Trehalose 6-phosphate

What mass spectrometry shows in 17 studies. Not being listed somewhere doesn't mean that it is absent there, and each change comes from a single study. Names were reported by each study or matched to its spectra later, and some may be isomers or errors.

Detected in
- cultured cells (Saccharomyces cerevisiae): 3 studies
- cultured cells (Acinetobacter johnsonii): 1 study
- cultured cells (Acinetobacter radioresistens): 1 study
- cultured cells (Auxenochlorella protothecoides): 1 study
- mother bulb (Corydalis yanhusuo): 1 study
- son bulb (Corydalis yanhusuo): 1 study
- fruit (Eriobotrya japonica): 1 study
- cultured cells (Escherichia coli): 1 study
- MIA PaCa-2 cells (Homo sapiens): 1 study
- juvenile (Metacarcinus magister): 1 study
- cecal contents (Mus musculus): 1 study
- feces (Mus musculus): 1 study
- extensor digitorum longus muscle (Mus musculus): 1 study
- soleus muscle (Mus musculus): 1 study
- cultured cells (Porphyromonas gingivalis): 1 study
- fruit (Prunus armeniaca): 1 study

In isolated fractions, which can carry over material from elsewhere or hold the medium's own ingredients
- cultured cells, culture medium (Acinetobacter johnsonii): 1 study
- cultured cells, culture medium (Acinetobacter radioresistens): 1 study
- cultured cells, culture medium (Escherichia coli): 1 study
- culture medium (Mus musculus): 1 study

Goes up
- 2 h methionine removal vs 0 h (methionine-supplemented), in met6 knockout Saccharomyces cerevisiae CEN.PK cells: 3.7-fold (n=3)
- 4 h methionine removal vs 0 h (methionine-supplemented), in met6 knockout Saccharomyces cerevisiae CEN.PK cells: 2.2-fold (n=3)

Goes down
- high-cellulose purified diet vs low-fiber purified diet, both with anti-PD-1, in feces of female C57BL/6J mice bearing subcutaneous tumors: 3-fold (n=6)
- high-cellulose purified diet with 1.9% inulin vs low-fiber purified diet, both with anti-PD-1, in feces of female C57BL/6J mice bearing subcutaneous tumors: 4.5-fold (n=6)
- maturity period vs expansion period, in mother bulbs of field-grown Corydalis yanhusuo: 3.6-fold (n=3)
- maturity period vs expansion period, in son bulbs of field-grown Corydalis yanhusuo: 3.3-fold (n=3)